## CG17014 – LD01461p in Drosophila melanogaster [Q95RY2]

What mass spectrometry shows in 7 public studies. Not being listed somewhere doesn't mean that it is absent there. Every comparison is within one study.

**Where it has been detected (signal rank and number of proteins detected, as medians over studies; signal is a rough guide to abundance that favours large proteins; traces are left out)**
- testis — #590 of 5700 (1 study)
- head — #2700 of 5100 (2 studies, 2300 to 3200)

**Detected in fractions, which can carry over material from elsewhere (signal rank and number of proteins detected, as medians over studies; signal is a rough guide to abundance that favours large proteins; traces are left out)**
- L2-4 cells, cytoplasm — #880 of 3300 (1 study)

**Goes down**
- dissected guts of adult female Drosophila melanogaster; P. entomophila infection (16 h) vs uninfected: 1.6-fold (n=5)

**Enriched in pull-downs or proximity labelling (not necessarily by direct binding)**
- immunoprecipitates from synaptosome preparations of adult Drosophila melanogaster heads; anti-BRP immunoprecipitation vs IgG control: 7.6-fold (n=4)
- anti-GFP pull-downs from ovaries of transgenic Drosophila melanogaster flies; Hrp48-GFP pull-down vs GFP alone: quantified only in Hrp48 (n=3)
- anti-GFP pull-downs from ovaries of transgenic Drosophila melanogaster flies; Nanos-GFP pull-down vs GFP alone: quantified only in Nanos (n=3)